A0A3Q7I7B3 – Malate dehydrogenase, Solanum lycopersicum

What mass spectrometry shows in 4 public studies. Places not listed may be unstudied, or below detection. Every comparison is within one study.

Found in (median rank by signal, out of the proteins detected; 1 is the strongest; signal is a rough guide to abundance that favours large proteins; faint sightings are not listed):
- stamen; rank 56 of 2100 (1 study)
- leaf; rank 1300 of 2100 (1 study)

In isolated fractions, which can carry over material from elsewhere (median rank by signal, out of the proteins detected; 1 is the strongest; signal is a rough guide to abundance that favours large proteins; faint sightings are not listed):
- phloem exudate; rank 11 of 1900 (1 study)
- leaf, apoplast; rank 140 of 520 (1 study)